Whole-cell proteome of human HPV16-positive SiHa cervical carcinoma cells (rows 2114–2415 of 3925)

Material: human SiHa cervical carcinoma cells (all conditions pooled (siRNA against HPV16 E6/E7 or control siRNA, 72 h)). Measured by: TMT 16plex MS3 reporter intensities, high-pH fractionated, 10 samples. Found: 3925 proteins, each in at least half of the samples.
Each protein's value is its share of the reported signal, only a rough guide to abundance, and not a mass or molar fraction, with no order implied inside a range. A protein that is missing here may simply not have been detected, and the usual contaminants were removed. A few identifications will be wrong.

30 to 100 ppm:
- AACS (Acetoacetyl-CoA synthetase)
- AARSD1 (Alanyl-tRNA editing protein Aarsd1)
- ABCB7 (Iron-sulfur clusters transporter ABCB7, mitochondrial)
- ABI1 (Abl interactor 1)
- ACAP2 (Arf-GAP with coiled-coil, ANK repeat and PH domain-containing protein 2)
- ACYP1 (Acylphosphatase-1)
- ADISSP (Adipose-secreted signaling protein)
- ADO (2-aminoethanethiol dioxygenase)
- AGRN (Agrin)
- AKAP13 (A-kinase anchor protein 13)
- AKR7A2/AKR7L (Aflatoxin B1 aldehyde reductase member 2)
- APOBEC3C (DNA dC->dU-editing enzyme APOBEC-3C)
- AQR (RNA helicase aquarius)
- ARL8A (ADP-ribosylation factor-like protein 8A)
- ATP1B1 (Sodium/potassium-transporting ATPase subunit beta-1)
- BAG1 (BAG family molecular chaperone regulator 1)
- BCL2L1 (Bcl-2-like protein 1)
- BCR (Breakpoint cluster region protein)
- BUD23 (18S rRNA (guanine-N(7))-methyltransferase)
- BYSL (Bystin)
- CAMK2G/CAMK2B/CAMK2A (Calcium/calmodulin-dependent protein kinase type II subunit gamma)
- CD47 (Leukocyte surface antigen CD47)
- CDA (Cytidine deaminase)
- CDK12 (Cyclin-dependent kinase 12)
- CDK5 (Cyclin-dependent kinase 5)
- CENPV (Centromere protein V)
- CHMP4A (Charged multivesicular body protein 4a)
- CHP1 (Calcineurin B homologous protein 1)
- COPS8 (COP9 signalosome complex subunit 8)
- COX6B1 (Cytochrome c oxidase subunit 6B1)
- CSTF1 (Cleavage stimulation factor subunit 1)
- CSTF3 (Cleavage stimulation factor subunit 3)
- CTSA (Lysosomal protective protein)
- CUL5 (Cullin-5)
- CYB5R1 (NADH-cytochrome b5 reductase 1)
- DCTN6 (Dynactin subunit 6)
- DCUN1D1 (DCN1-like protein 1)
- DDRGK1 (DDRGK domain-containing protein 1)
- DDX56 (Probable ATP-dependent RNA helicase DDX56)
- DHX38 (Pre-mRNA-splicing factor ATP-dependent RNA helicase PRP16)
- DNAJC10 (DnaJ homolog subfamily C member 10)
- DNAJC2 (DnaJ homolog subfamily C member 2)
- DNM1 (Dynamin-1)
- EIF2B4 (Translation initiation factor eIF2B subunit delta)
- EPHB2/EPHA7 (Ephrin type-B receptor 2)
- ERC1 (ELKS/Rab6-interacting/CAST family member 1)
- ETHE1 (Persulfide dioxygenase ETHE1, mitochondrial)
- EXOSC1 (Exosome complex component CSL4)
- EXOSC4 (Exosome complex component RRP41)
- F11R (Junctional adhesion molecule A)
- FBXO22 (F-box only protein 22)
- FLAD1 (FAD synthase)
- GCLM (Glutamate--cysteine ligase regulatory subunit)
- GFUS (GDP-L-fucose synthase)
- GMDS (GDP-mannose 4,6 dehydratase)
- GOLGA2 (Golgin subfamily A member 2)
- GRIPAP1 (GRIP1-associated protein 1)
- GRN (Progranulin)
- HDGFL3 (Hepatoma-derived growth factor-related protein 3)
- HMGB3 (High mobility group protein B3)
- IFT27 (Intraflagellar transport protein 27 homolog)
- ITGB4 (Integrin beta-4)
- ITPRID2 (Protein ITPRID2)
- KDM3B (Lysine-specific demethylase 3B)
- KPNA4 (Importin subunit alpha-3)
- LACTB2 (Endoribonuclease LACTB2)
- LANCL1 (Glutathione S-transferase LANCL1)
- LANCL2 (LanC-like protein 2)
- LEMD3 (Inner nuclear membrane protein Man1)
- LMBRD2 (G-protein coupled receptor-associated protein LMBRD2)
- LSM14B (Protein LSM14 homolog B)
- LSM8 (U6 snRNA-associated Sm-like protein LSm8)
- LUC7L (Putative RNA-binding protein Luc7-like 1)
- MAP7 (Ensconsin)
- MARK3 (MAP/microtubule affinity-regulating kinase 3)
- MBD2 (Methyl-CpG-binding domain protein 2)
- MBOAT7 (Membrane-bound acylglycerophosphatidylinositol O-acyltransferase MBOAT7)
- MFAP1 (Microfibrillar-associated protein 1)
- MGMT (Methylated-DNA--protein-cysteine methyltransferase)
- MICALL1 (MICAL-like protein 1)
- MMS19 (MMS19 nucleotide excision repair protein homolog)
- MOB4 (MOB-like protein phocein)
- MRPL11 (Large ribosomal subunit protein uL11m)
- MRPL4 (Large ribosomal subunit protein uL4m)
- MRPL48 (Large ribosomal subunit protein mL48)
- MRPL58 (Large ribosomal subunit protein mL62)
- MRPS23 (Small ribosomal subunit protein mS23)
- MRPS27 (Small ribosomal subunit protein mS27)
- MRPS7 (Small ribosomal subunit protein uS7m)
- MRPS9 (Small ribosomal subunit protein uS9m)
- MTCH1 (Mitochondrial carrier homolog 1)
- MTOR (Serine/threonine-protein kinase mTOR)
- MYCBP (c-Myc-binding protein)
- NAGK (N-acetyl-D-glucosamine kinase)
- NCDN (Neurochondrin)
- NCSTN (Nicastrin)
- NDUFA10 (NADH dehydrogenase [ubiquinone] 1 alpha subcomplex subunit 10, mitochondrial)
- NDUFAB1 (Acyl carrier protein, mitochondrial)
- NDUFB10 (NADH dehydrogenase [ubiquinone] 1 beta subcomplex subunit 10)
- NDUFB9 (NADH dehydrogenase [ubiquinone] 1 beta subcomplex subunit 9)
- NDUFS8 (NADH dehydrogenase [ubiquinone] iron-sulfur protein 8, mitochondrial)
- NDUFV2 (NADH dehydrogenase [ubiquinone] flavoprotein 2, mitochondrial)
- NEDD4L (E3 ubiquitin-protein ligase NEDD4-like)
- NFIC (Nuclear factor 1 C-type)
- NHERF1 (Na(+)/H(+) exchange regulatory cofactor NHE-RF1)
- NMRAL1 (NmrA-like family domain-containing protein 1)
- NOC4L (Nucleolar complex protein 4 homolog)
- NTPCR (Cancer-related nucleoside-triphosphatase)
- NUFIP2 (FMR1-interacting protein NUFIP2)
- NUP85 (Nuclear pore complex protein Nup85)
- OXSM (3-oxoacyl-[acyl-carrier-protein] synthase, mitochondrial)
- P4HA2 (Prolyl 4-hydroxylase subunit alpha-2)
- PACS1 (Phosphofurin acidic cluster sorting protein 1)
- PDCL3 (Phosducin-like protein 3)
- PDP1 ([Pyruvate dehydrogenase [acetyl-transferring]]-phosphatase 1, mitochondrial)
- PGGT1B (Geranylgeranyl transferase type-1 subunit beta)
- PI4K2A (Phosphatidylinositol 4-kinase type 2-alpha)
- PIN1 (Peptidyl-prolyl cis-trans isomerase NIMA-interacting 1)
- PLEK2 (Pleckstrin-2)
- POGLUT3 (Protein O-glucosyltransferase 3)
- POLDIP3 (Polymerase delta-interacting protein 3)
- POLR2C (DNA-directed RNA polymerase II subunit RPB3)
- PPFIA1 (Liprin-alpha-1)
- PPFIBP1 (Liprin-beta-1)
- PPP1R13L (RelA-associated inhibitor)
- PPP1R8 (Nuclear inhibitor of protein phosphatase 1)
- PPP3R1 (Calcineurin subunit B type 1)
- PPT1 (Palmitoyl-protein thioesterase 1)
- PRCP (Lysosomal Pro-X carboxypeptidase)
- PRPF4 (U4/U6 small nuclear ribonucleoprotein Prp4)
- PTBP3 (Polypyrimidine tract-binding protein 3)
- PTPN9 (Tyrosine-protein phosphatase non-receptor type 9)
- PUM3 (Pumilio homolog 3)
- PURA (Transcriptional activator protein Pur-alpha)
- PUS1 (Pseudouridylate synthase 1 homolog)
- QRICH1 (Transcriptional regulator QRICH1)
- QSOX2 (Sulfhydryl oxidase 2)
- RAB32 (Ras-related protein Rab-32)
- RACGAP1 (Rac GTPase-activating protein 1)
- RAVER1 (Ribonucleoprotein PTB-binding 1)
- RBBP5 (Retinoblastoma-binding protein 5)
- RBX1 (E3 ubiquitin-protein ligase RBX1)
- RDH11 (Retinol dehydrogenase 11)
- RETSAT (All-trans-retinol 13,14-reductase)
- REXO4 (RNA exonuclease 4)
- RFC3 (Replication factor C subunit 3)
- RFC4 (Replication factor C subunit 4)
- RFC5 (Replication factor C subunit 5)
- RHBDD2 (Rhomboid domain-containing protein 2)
- RP2 (Protein XRP2)
- RRP1 (Ribosomal RNA processing protein 1 homolog A)
- RTCA (RNA 3'-terminal phosphate cyclase)
- RTN1 (Reticulon-1)
- SARS2 (Serine--tRNA ligase, mitochondrial)
- SCARB2 (Lysosome membrane protein 2)
- SEC24D (Protein transport protein Sec24D)
- SHMT1 (Serine hydroxymethyltransferase, cytosolic)
- SLC20A1 (Sodium-dependent phosphate transporter 1)
- SLC4A1AP (Kanadaptin)
- SMNDC1 (Survival of motor neuron-related-splicing factor 30)
- SPECC1 (Cytospin-B)
- SQSTM1 (Sequestosome-1)
- SSBP1 (Single-stranded DNA-binding protein, mitochondrial)
- STIM1 (Stromal interaction molecule 1)
- SWAP70 (Switch-associated protein 70)
- SZRD1 (SUZ RNA-binding domain-containing)
- TATDN1 (Deoxyribonuclease TATDN1)
- TBCE (Tubulin-specific chaperone E)
- TEX10 (Testis-expressed protein 10)
- TFIP11 (Tuftelin-interacting protein 11)
- THOC5 (THO complex subunit 5)
- THYN1 (Thymocyte nuclear protein 1)
- TM9SF1 (Transmembrane 9 superfamily member 1)
- TMEM33 (Transmembrane protein 33)
- TMX2 (Thioredoxin-related transmembrane protein 2)
- TOE1 (Target of EGR1 protein 1)
- TOR1A (Torsin-1A)
- TRAPPC5 (Trafficking protein particle complex subunit 5)
- TRMT1 (tRNA (guanine(26)-N(2))-dimethyltransferase)
- UBE2F (NEDD8-conjugating enzyme UBE2F)
- UBTF (Nucleolar transcription factor 1)
- USP39 (Ubiquitin carboxyl-terminal hydrolase 39)
- USP8 (Ubiquitin carboxyl-terminal hydrolase 8)
- VPS18 (Vacuolar protein sorting-associated protein 18 homolog)
- WASL (Actin nucleation-promoting factor WASL)
- WIZ (Protein Wiz)
- XPC (DNA repair protein complementing XP-C cells)
- YLPM1 (YLP motif-containing protein 1)
- YTHDF3 (YTH domain-containing family protein 3)
- ZNF598 (E3 ubiquitin-protein ligase ZNF598)
- ZNF622 (Cytoplasmic 60S subunit biogenesis factor ZNF622)
- ZRANB2 (Zinc finger Ran-binding domain-containing protein 2)
- ZW10 (Centromere/kinetochore protein zw10 homolog)

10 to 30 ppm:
- ABCF3 (ATP-binding cassette sub-family F member 3)
- ALDH1B1 (Aldehyde dehydrogenase X, mitochondrial)
- AP1S1/AP1S2/AP1S3 (AP-1 complex subunit sigma-1A)
- ARAP1 (Arf-GAP with Rho-GAP domain, ANK repeat and PH domain-containing protein 1)
- ARHGEF5 (Rho guanine nucleotide exchange factor 5)
- ATP2B4 (Plasma membrane calcium-transporting ATPase 4)
- BCL2L13 (Bcl-2-like protein 13)
- BRAP (BRCA1-associated protein)
- CC2D1A (Coiled-coil and C2 domain-containing protein 1A)
- CCDC47 (PAT complex subunit CCDC47)
- CCDC50 (Coiled-coil domain-containing protein 50)
- CCDC6 (Coiled-coil domain-containing protein 6)
- CLIC3 (Chloride intracellular channel protein 3)
- CNOT10 (CCR4-NOT transcription complex subunit 10)
- CNOT3 (CCR4-NOT transcription complex subunit 3)
- COPS5 (COP9 signalosome complex subunit 5)
- CPT1A (Carnitine O-palmitoyltransferase 1, liver isoform)
- CTH (Cystathionine gamma-lyase)
- DCTN4 (Dynactin subunit 4)
- DHRS7 (Dehydrogenase/reductase SDR family member 7)
- EARS2 (Nondiscriminating glutamyl-tRNA synthetase EARS2, mitochondrial)
- ELOA (Elongin-A)
- EMC7 (Endoplasmic reticulum membrane protein complex subunit 7)
- ERGIC3 (Endoplasmic reticulum-Golgi intermediate compartment protein 3)
- EXOC8 (Exocyst complex component 8)
- F3 (Tissue factor)
- FDXR (NADPH:adrenodoxin oxidoreductase, mitochondrial)
- GBA1 (Lysosomal acid glucosylceramidase)
- GCDH (Glutaryl-CoA dehydrogenase, mitochondrial)
- GMPPA (Mannose-1-phosphate guanylyltransferase regulatory subunit alpha)
- GNL1 (Guanine nucleotide-binding protein-like 1)
- GOLM1 (Golgi membrane protein 1)
- GPD1L (Glycerol-3-phosphate dehydrogenase 1-like protein)
- GPKOW (G-patch domain and KOW motifs-containing protein)
- GPX8 (Probable glutathione peroxidase 8)
- GTF3C1 (General transcription factor 3C polypeptide 1)
- GTF3C2 (General transcription factor 3C polypeptide 2)
- GTF3C4 (General transcription factor 3C polypeptide 4)
- HECTD1 (E3 ubiquitin-protein ligase HECTD1)
- HLCS (Biotin--protein ligase)
- HTATSF1 (17S U2 SnRNP complex component HTATSF1)
- IMPA2 (Inositol monophosphatase 2)
- IPO11 (Importin-11)
- ITCH (E3 ubiquitin-protein ligase Itchy homolog)
- KCMF1 (E3 ubiquitin-protein ligase KCMF1)
- KIF15 (Kinesin-like protein KIF15)
- LAMB2 (Laminin subunit beta-2)
- LARP7 (La-related protein 7)
- LSM3 (U6 snRNA-associated Sm-like protein LSm3)
- LSM4 (U6 snRNA-associated Sm-like protein LSm4)
- LSM6 (U6 snRNA-associated Sm-like protein LSm6)
- MAD1L1 (Mitotic spindle assembly checkpoint protein MAD1)
- MAPK3 (Mitogen-activated protein kinase 3)
- MIA2 (Melanoma inhibitory activity protein 2)
- MRPL41 (Large ribosomal subunit protein mL41)
- MUC16 (Mucin-16)
- MYG1 (MYG1 exonuclease)
- NBAS (NBAS subunit of NRZ tethering complex)
- NDUFV1 (NADH dehydrogenase [ubiquinone] flavoprotein 1, mitochondrial)
- NELFE (Negative elongation factor E)
- NENF (Neudesin)
- NPTN (Neuroplastin)
- NUP37 (Nucleoporin Nup37)
- NUP62 (Nuclear pore glycoprotein p62)
- NXN (Nucleoredoxin)
- OPTN (Optineurin)
- PAK4 (Serine/threonine-protein kinase PAK 4)
- PAPOLA (Poly(A) polymerase alpha)
- PARN (Poly(A)-specific ribonuclease PARN)
- PFDN4 (Prefoldin subunit 4)
- PIK3C2A (Phosphatidylinositol 4-phosphate 3-kinase C2 domain-containing subunit alpha)
- PLOD1 (Procollagen-lysine,2-oxoglutarate 5-dioxygenase 1)
- PLS1 (Plastin-1)
- PON2 (Serum paraoxonase/arylesterase 2)
- PPAN (Suppressor of SWI4 1 homolog)
- PPP1R7 (Protein phosphatase 1 regulatory subunit 7)
- PREB (Guanine nucleotide-exchange factor SEC12)
- PURB (Transcriptional regulator protein Pur-beta)
- PUS7 (Pseudouridylate synthase 7 homolog)
- RAB22A (Ras-related protein Rab-22A)
- RAB23 (Ras-related protein Rab-23)
- RAD21 (Double-strand-break repair protein rad21 homolog)
- RAF1 (RAF proto-oncogene serine/threonine-protein kinase)
- RBM42 (RNA-binding protein 42)
- RBMS3/RBMS1 (RNA-binding motif, single-stranded-interacting protein 3)
- RCOR1 (REST corepressor 1)
- RIMOC1 (RAB7A-interacting MON1-CCZ1 complex subunit 1)
- RPP25 (Ribonuclease P protein subunit p25)
- RRS1 (Ribosome biogenesis regulatory protein homolog)
- RUSF1 (RUS family member 1)
- SCAF4 (SR-related and CTD-associated factor 4)
- SIPA1L1 (Signal-induced proliferation-associated 1-like protein 1)
- SMARCC1 (SWI/SNF complex subunit SMARCC1)
- SMARCE1 (SWI/SNF-related matrix-associated actin-dependent regulator of chromatin subfamily E member 1)
- SNRPF (Small nuclear ribonucleoprotein F)
- SOAT1 (Sterol O-acyltransferase 1)
- SRA1 (Steroid receptor RNA activator 1)
- STRN (Striatin)
- SYNE1 (Nesprin-1)
- TACC1 (Transforming acidic coiled-coil-containing protein 1)
- TBC1D5 (TBC1 domain family member 5)
- TMF1 (TATA element modulatory factor)
- TMX3 (Protein disulfide-isomerase TMX3)
- TPX2 (Targeting protein for Xklp2)
- TTN (Titin)
- UBE2K (Ubiquitin-conjugating enzyme E2 K)
- WDR5 (WD repeat-containing protein 5)
- WTAP (Pre-mRNA-splicing regulator WTAP)
- XBP1 (X-box-binding protein 1)